# Protein abundance in human Huh-7 hepatoma cells used for SARS-CoV-2 infection, mock-infected and infected cells combined [1-220 of 4191]

Huh-7 is a human hepatocellular carcinoma line widely used to study viral infection of liver cells. It is naturally permissive to SARS-CoV-2. Mock-infected and virus-infected cultures were profiled together.

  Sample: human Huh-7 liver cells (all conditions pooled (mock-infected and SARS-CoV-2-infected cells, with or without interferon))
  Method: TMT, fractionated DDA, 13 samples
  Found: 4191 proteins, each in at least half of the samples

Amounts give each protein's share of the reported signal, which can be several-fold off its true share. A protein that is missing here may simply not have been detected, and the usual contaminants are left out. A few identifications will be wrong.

Neuroblast differentiation-associated protein AHNAK (AHNAK): 1.2%; Keratin, type II cytoskeletal 8 (KRT8): 0.97%; Filamin-C (FLNC): 0.74%; Myosin-9 (MYH9): 0.68%; Alpha-enolase (ENO1): 0.61%; Filamin-A (FLNA): 0.61%; Actin, cytoplasmic 1 (ACTB): 0.58%; Spectrin beta chain, non-erythrocytic 1 (SPTBN1): 0.56%; Filamin-B (FLNB): 0.55%; Heat shock cognate 71 kDa protein (HSPA8): 0.55%; Desmoplakin (DSP): 0.5%; Spectrin alpha chain, non-erythrocytic 1 (SPTAN1): 0.49%; 60 kDa heat shock protein, mitochondrial (HSPD1): 0.49%; Keratin, type I cytoskeletal 18 (KRT18): 0.48%; Endoplasmic reticulum chaperone BiP (HSPA5): 0.47%; Ribosome-binding protein 1 (RRBP1): 0.45%; Heat shock protein HSP 90-alpha (HSP90AA1): 0.44%; Glyceraldehyde-3-phosphate dehydrogenase (GAPDH): 0.41%; Keratin, type I cytoskeletal 19 (KRT19): 0.36%; Fibronectin (FN1): 0.34%.
Plectin (PLEC): 0.34%; Elongation factor 1-alpha 1 (EEF1A1/EEF1A1P5): 0.33%; Alpha-actinin-4 (ACTN4): 0.33%; Nucleolin (NCL): 0.32%; Pyruvate kinase PKM (PKM): 0.32%; Elongation factor 2 (EEF2): 0.32%; Tubulin beta-4B chain (TUBB4B): 0.3%; Protein disulfide-isomerase (P4HB): 0.3%; Protein disulfide-isomerase A3 (PDIA3): 0.29%; Nucleophosmin (NPM1): 0.29%; Transitional endoplasmic reticulum ATPase (VCP): 0.29%; Cofilin-1 (CFL1): 0.27%; Annexin A2 (ANXA2/ANXA2P2): 0.27%; Heat shock protein HSP 90-beta (HSP90AB1): 0.27%; Endoplasmin (HSP90B1): 0.26%; Vinculin (VCL): 0.26%; Peptidyl-prolyl cis-trans isomerase A (PPIA): 0.26%; Triosephosphate isomerase (TPI1): 0.25%; Heterogeneous nuclear ribonucleoprotein U (HNRNPU): 0.25%; Heat shock 70 kDa protein 4 (HSPA4): 0.25%.
Tubulin alpha-1C chain (TUBA1C): 0.25%; Stress-70 protein, mitochondrial (HSPA9): 0.25%; Calnexin (CANX): 0.24%; Stress-induced-phosphoprotein 1 (STIP1): 0.24%; Glutathione S-transferase P (GSTP1): 0.23%; Protein disulfide-isomerase A4 (PDIA4): 0.23%; Moesin (MSN): 0.22%; Heterogeneous nuclear ribonucleoproteins A2/B1 (HNRNPA2B1): 0.21%; Phosphoglycerate kinase 1 (PGK1): 0.21%; Fructose-bisphosphate aldolase A (ALDOA): 0.21%; Creatine kinase B-type (CKB): 0.21%; T-complex protein 1 subunit theta (CCT8): 0.2%; Lupus La protein (SSB): 0.2%; Heterogeneous nuclear ribonucleoprotein A1 (HNRNPA1/HNRNPA1L3/HNRNPA1L2): 0.2%; ATP synthase F(1) complex subunit alpha, mitochondrial (ATP5F1A): 0.2%; Fascin (FSCN1): 0.19%; Calmodulin-3 (CALM3/CALM2/CALM1): 0.19%; Talin-1 (TLN1): 0.19%; Peroxiredoxin-1 (PRDX1): 0.18%; Bifunctional glutamate/proline--tRNA ligase (EPRS1): 0.18%.
T-complex protein 1 subunit gamma (CCT3): 0.18%; Prelamin-A/C (LMNA): 0.18%; Calumenin (CALU): 0.18%; Cytoskeleton-associated protein 4 (CKAP4): 0.18%; Staphylococcal nuclease domain-containing protein 1 (SND1): 0.17%; X-ray repair cross-complementing protein 6 (XRCC6): 0.17%; Calreticulin (CALR): 0.17%; T-complex protein 1 subunit beta (CCT2): 0.17%; Polyadenylate-binding protein 4 (PABPC4): 0.16%; GTP-binding nuclear protein Ran (RAN): 0.16%; Nuclear migration protein nudC (NUDC): 0.16%; Microtubule-associated protein 4 (MAP4): 0.16%; PDZ and LIM domain protein 1 (PDLIM1): 0.16%; T-complex protein 1 subunit epsilon (CCT5): 0.16%; Transketolase (TKT): 0.16%; Splicing factor, proline- and glutamine-rich (SFPQ): 0.16%; Peptidyl-prolyl cis-trans isomerase B (PPIB): 0.16%; Calpastatin (CAST): 0.16%; Dihydropyrimidinase-related protein 3 (DPYSL3): 0.16%; Ras GTPase-activating-like protein IQGAP1 (IQGAP1): 0.15%.
Epididymis luminal protein 189 (DKFZp686J1372): 0.15%; Phosphoglycerate mutase 1 (PGAM1): 0.15%; Heterogeneous nuclear ribonucleoprotein M (HNRNPM): 0.15%; Heterogeneous nuclear ribonucleoproteins C1/C2 (HNRNPC): 0.15%; ATP synthase F(1) complex subunit beta, mitochondrial (ATP5F1B): 0.15%; Profilin-1 (PFN1): 0.15%; Vigilin (HDLBP): 0.15%; Laminin subunit gamma-1 (LAMC1): 0.15%; Histone H1.4 (H1-4): 0.15%; Large ribosomal subunit protein uL18 (RPL5): 0.15%; Annexin A3 (ANXA3): 0.15%; Kinectin (KTN1): 0.15%; Heterogeneous nuclear ribonucleoprotein A3 (HNRNPA3): 0.15%; Small ribosomal subunit protein uS3 (RPS3): 0.15%; Transcription intermediary factor 1-beta (TRIM28): 0.14%; Small ribosomal subunit protein eS1 (RPS3A): 0.14%; Adenylyl cyclase-associated protein 1 (CAP1): 0.14%; Insulin-like growth factor 2 mRNA-binding protein 1 (IGF2BP1): 0.14%; Large ribosomal subunit protein eL8 (RPL7A): 0.14%; Clathrin heavy chain 1 (CLTC): 0.14%.
Malate dehydrogenase, mitochondrial (MDH2): 0.14%; Fatty acid synthase (FASN): 0.14%; Bifunctional purine biosynthesis protein ATIC (ATIC): 0.14%; Nucleoprotein TPR (TPR): 0.14%; Myosin-10 (MYH10): 0.14%; Actin, alpha cardiac muscle 1 (ACTC1/ACTA1): 0.14%; Inosine-5'-monophosphate dehydrogenase 2 (IMPDH2): 0.14%; Nucleoside diphosphate kinase B (NME2): 0.14%; Heterogeneous nuclear ribonucleoprotein Q (SYNCRIP): 0.14%; Small ribosomal subunit protein eS8 (RPS8): 0.14%; Phosphatidylethanolamine-binding protein 1 (PEBP1): 0.14%; Heat shock protein 105 kDa (HSPH1): 0.14%; Proliferation-associated protein 2G4 (PA2G4): 0.14%; Rab GDP dissociation inhibitor beta (GDI2): 0.13%; Serpin H1 (SERPINH1): 0.13%; Tyrosine--tRNA ligase, cytoplasmic (YARS1): 0.13%; Trifunctional enzyme subunit alpha, mitochondrial (HADHA): 0.13%; Nucleolar RNA helicase 2 (DDX21): 0.13%; 14-3-3 protein epsilon (YWHAE): 0.13%; Leucine-rich PPR motif-containing protein, mitochondrial (LRPPRC): 0.13%.
Inorganic pyrophosphatase (PPA1): 0.13%; Proliferation marker protein Ki-67 (MKI67): 0.13%; Heterogeneous nuclear ribonucleoprotein K (HNRNPK): 0.13%; Glutamate dehydrogenase 1, mitochondrial (GLUD1/GLUD2): 0.13%; Large ribosomal subunit protein uL4 (RPL4): 0.13%; Poly [ADP-ribose] polymerase 1 (PARP1): 0.13%; Caldesmon 1 (CALD1): 0.13%; Large ribosomal subunit protein uL3 (RPL3): 0.13%; Ubiquitin-like modifier-activating enzyme 1 (UBA1): 0.13%; Heterogeneous nuclear ribonucleoprotein D0 (HNRNPD): 0.13%; Eukaryotic translation initiation factor 4 gamma 1 (EIF4G1): 0.13%; Catenin alpha-1 (CTNNA1): 0.13%; Eukaryotic initiation factor 4A-I (EIF4A1): 0.12%; Non-selective voltage-gated ion channel VDAC2 (VDAC2): 0.12%; Small ribosomal subunit protein uS2 (RPSA): 0.12%; Sodium/potassium-transporting ATPase subunit alpha-1 (ATP1A1): 0.12%; Probable ATP-dependent RNA helicase DDX5 (DDX5): 0.12%; Thymosin beta-4 (TMSB4X): 0.12%; Far upstream element-binding protein 2 (KHSRP): 0.12%; Matrin-3 (MATR3): 0.12%.
Calcyclin-binding protein (CACYBP): 0.12%; WD repeat-containing protein 1 (WDR1): 0.12%; 26S proteasome regulatory subunit 8 (PSMC5): 0.12%; D-3-phosphoglycerate dehydrogenase (PHGDH): 0.12%; Histone H2B type 1-C/E/F/G/I (H2BC4/H2BC13/H2BC15/…): 0.12%; Histone H4 (H4C1): 0.12%; Treacle protein (TCOF1): 0.11%; Annexin A6 (ANXA6): 0.11%; Annexin A4 (ANXA4): 0.11%; Perilipin-3 (PLIN3): 0.11%; 14-3-3 protein zeta/delta (YWHAZ): 0.11%; UTP--glucose-1-phosphate uridylyltransferase (UGP2): 0.11%; Myoferlin (MYOF): 0.11%; Lamin-B1 (LMNB1): 0.11%; Alanine--tRNA ligase, cytoplasmic (AARS1): 0.11%; Laminin subunit beta-1 (LAMB1): 0.11%; Glucosidase 2 subunit beta (PRKCSH): 0.11%; Phosphoserine aminotransferase (PSAT1): 0.11%; Interleukin enhancer-binding factor 3 (ILF3): 0.11%; Large ribosomal subunit protein uL10 (RPLP0/RPLP0P6): 0.11%.
L-lactate dehydrogenase A chain (LDHA): 0.11%; Large ribosomal subunit protein uL1 (RPL10A): 0.11%; T-complex protein 1 subunit eta (CCT7): 0.11%; T-complex protein 1 subunit alpha (TCP1): 0.11%; Ezrin (EZR): 0.11%; MICOS complex subunit MIC60 (IMMT): 0.11%; Adenosylhomocysteinase (AHCY): 0.11%; Non-POU domain-containing octamer-binding protein (NONO): 0.1%; Heterogeneous nuclear ribonucleoprotein A/B (HNRNPAB): 0.1%; F-actin-capping protein subunit beta (CAPZB): 0.1%; Signal transducer and activator of transcription 1-alpha/beta (STAT1): 0.1%; Isocitrate dehydrogenase [NADP] cytoplasmic (IDH1): 0.1%; Large ribosomal subunit protein uL22 (RPL17): 0.1%; Eukaryotic translation initiation factor 5A-1 (EIF5A/EIF5AL1/EIF5A2): 0.1%; Small ribosomal subunit protein uS5 (RPS2): 0.1%; Elongation factor 1-delta (EEF1D): 0.1%; Obg-like ATPase 1 (OLA1): 0.1%; SERPINE1 mRNA-binding protein 1 (SERBP1): 0.1%; Coatomer subunit alpha (COPA): 0.1%; Heterogeneous nuclear ribonucleoprotein L (HNRNPL): 0.1%.
Transaldolase (TALDO1): 0.1%; Microtubule actin crosslinking factor 1 (MACF1): 0.1%; Eukaryotic translation initiation factor 3 subunit A (EIF3A): 0.1%; Endoplasmic reticulum resident protein 29 (ERP29): 0.1%; Transgelin-2 (TAGLN2): 0.1%; Serine-threonine kinase receptor-associated protein (STRAP): 0.1%; ATP-dependent 6-phosphofructokinase, platelet type (PFKP): 0.1%; Core histone macro-H2A.1 (MACROH2A1): 0.1%; Heterogeneous nuclear ribonucleoprotein H (HNRNPH1): 0.1%; Small ribosomal subunit protein eS4, X isoform (RPS4X): 0.099%; Poly(rC)-binding protein 1 (PCBP1): 0.099%; T-complex protein 1 subunit zeta (CCT6A): 0.099%; RNA-binding motif protein, X chromosome (RBMX): 0.098%; Superoxide dismutase [Cu-Zn] (SOD1): 0.098%; Peptidyl-prolyl cis-trans isomerase FKBP4 (FKBP4): 0.097%; Large ribosomal subunit protein P2 (RPLP2): 0.097%; Proliferating cell nuclear antigen (PCNA): 0.096%; Lamina-associated polypeptide 2, isoform alpha (TMPO): 0.096%; E3 SUMO-protein ligase RanBP2 (RANBP2): 0.096%; Radixin (RDX): 0.095%.
Insulin-like growth factor 2 mRNA-binding protein 3 (IGF2BP3): 0.095%; C-1-tetrahydrofolate synthase, cytoplasmic (MTHFD1): 0.095%; Heat shock 70 kDa protein 1B (HSPA1B/HSPA1A): 0.095%; Thioredoxin domain-containing protein 5 (TXNDC5): 0.094%; DNA-dependent protein kinase catalytic subunit (PRKDC): 0.094%; Protein disulfide-isomerase A6 (PDIA6): 0.093%; T-complex protein 1 subunit delta (CCT4): 0.093%; Trifunctional purine biosynthetic protein adenosine-3 (GART): 0.093%; Ubiquitin-ribosomal protein eS31 fusion protein (RPS27A): 0.093%; Malate dehydrogenase, cytoplasmic (MDH1): 0.093%; Heterogeneous nuclear ribonucleoprotein R (HNRNPR): 0.092%; Glycine--tRNA ligase (GARS1): 0.092%; Tubulin beta chain (TUBB): 0.092%; High mobility group protein B1 (HMGB1/HMGB1P1): 0.092%; Hypoxia up-regulated protein 1 (HYOU1): 0.092%; ATP-dependent RNA helicase A (DHX9): 0.092%; Elongation factor Tu, mitochondrial (TUFM): 0.092%; Src substrate cortactin (CTTN): 0.092%; Ran GTPase-activating protein 1 (RANGAP1): 0.092%; Drebrin (DBN1): 0.091%.

Keratins 8, 18 and 19 and desmoplakin rank high, reflecting the epithelial origin of this line, along with ER chaperones and protein disulfide isomerases. Fibronectin is also prominent, consistent with the secretory nature of hepatoma cells. The viral nucleoprotein appears near the top because infected cultures are included.